## Venom proteome of the Mozambique spitting cobra (Naja mossambica)

Whole venom pooled from several Mozambique spitting cobras was digested with LysC and trypsin and analysed by label-free mass spectrometry. As a member of the Afronaja subgenus, this cobra causes mainly local cytotoxic damage. Protein names come from a pan-snake database and often represent homologues from related species.

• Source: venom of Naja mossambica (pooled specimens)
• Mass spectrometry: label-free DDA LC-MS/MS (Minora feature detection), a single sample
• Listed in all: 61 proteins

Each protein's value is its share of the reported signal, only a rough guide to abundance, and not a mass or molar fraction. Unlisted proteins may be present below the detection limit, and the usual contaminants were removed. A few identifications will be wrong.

Cytotoxin 1 (P01468): 260000 ppm; Cytotoxin 1 (P01456): 250000 ppm; Cytotoxin 4 (P01452): 99000 ppm; Basic phospholipase A2 CM-II (P00603): 68000 ppm; Phospholipase A2 'basic' (P00605): 64000 ppm; Cytotoxin 2 (P01469): 62000 ppm; Basic phospholipase A2 nigexine (P14556): 40000 ppm; Cytotoxin 3 (P01470): 40000 ppm; Cytotoxin 5 (P25517): 36000 ppm; Short neurotoxin 1 (P01431): 24000 ppm; Oxiana weak toxin (P85520): 5700 ppm; Venom nerve growth factor (P61899): 5600 ppm; Weak toxin CM-13b (P01399): 5200 ppm; Weak toxin S4C11 (P01400): 5100 ppm; Cytotoxin 5 (P07525): 3400 ppm; Venom nerve growth factor 2 (Q5YF89): 3200 ppm; Zinc metalloproteinase-disintegrin-like cobrin (Q9PVK7): 2300 ppm; Naniproin (P0DSN1): 2100 ppm; Long neurotoxin Tx-NM2 (P0DQQ1): 1900 ppm; Uncharacterized protein (A0A8C6XGV8): 1600 ppm; Snake venom metalloproteinase-disintegrin-like mocarhagin (Q10749): 1500 ppm; ShKT domain-containing protein (A0A8C6Y1Y2): 650 ppm; Endonuclease domain-containing 1 protein (A0A8C6X9A7): 620 ppm; Cysteine-rich venom protein natrin-1 (Q7T1K6): 610 ppm; L-amino-acid oxidase (A0A8C6V9N4): 610 ppm; Weak toxin CM-11 (P01401): 550 ppm.
Cysteine-rich venom protein annuliferin-b (P0DL15): 540 ppm; Acidic phospholipase A2 CM-I (P00602): 520 ppm; Venom phosphodiesterase (A0A2D0TC04): 430 ppm; Cytotoxin homolog 3 (P01473): 330 ppm; Snake venom 5'-nucleotidase (A0A2I4HXH5): 330 ppm; Uncharacterized protein (A0A8C6XIZ9): 300 ppm; Uncharacterized protein (A0A8C7E4F1): 240 ppm; Zinc metalloproteinase-disintegrin-like kaouthiagin-like (D3TTC1): 100 ppm; Glutathione peroxidase (A0A8C6XYH4): 85 ppm; Cobra venom factor (Q91132): 80 ppm; Neutral phospholipase A2 muscarinic inhibitor (Q92084): 76 ppm; 5'-nucleotidase (A0A8C7DVT3): 76 ppm; Albumin domain-containing protein (A0A8C6X8U0): 60 ppm; Cytotoxin sagitoxin (P83345): 58 ppm; Neurotoxin-like protein NTL2 (Q9W717): 55 ppm; Zinc metalloproteinase-disintegrin-like atrase-A (D5LMJ3): 53 ppm; UPAR/Ly6 domain-containing protein (A0A8C6X343): 49 ppm; Thaicobrin (P82885): 48 ppm; Acidic phospholipase A2 DE-III (P00601): 46 ppm; C-type lectin domain-containing protein (A0A8C6YFU2): 36 ppm; TNF receptor superfamily member 11b (TNFRSF11B): 34 ppm; Cobalamin binding intrinsic factor (CBLIF): 19 ppm; Uncharacterized protein (A0A8C6XIQ9): 18 ppm; Alpha-cobratoxin (P01391): 17 ppm; Ig-like domain-containing protein (A0A8C6VSX0): 12 ppm; Peptidase S1 domain-containing protein (A0A8C6Y6B8): 6.3 ppm.
Alpha-neurotoxin NTX-1 (Q9YGJ6): 4.7 ppm; Deoxyribonuclease 2, lysosomal (DNASE2): 3.8 ppm; Immunoglobulin heavy constant mu (IGHM): 3.7 ppm; Complement C3 (A0A8C7E4H5): 2.7 ppm; Complement C3 (A0A8C7DXB0): 1.3 ppm; X-prolyl aminopeptidase 2 (XPNPEP2): 1 ppm; Pyruvate kinase M1/2 (PKM): 0.84 ppm; Cytotoxin 6 (P80245): 0.75 ppm; Cytotoxin 8 (P86540): 0.65 ppm.

Cytotoxins dominate, accompanied by substantial basic phospholipase A2 enzymes including a nigexine homologue, a profile matching the necrotic rather than paralytic effects of this species' bites. Neurotoxins are minor.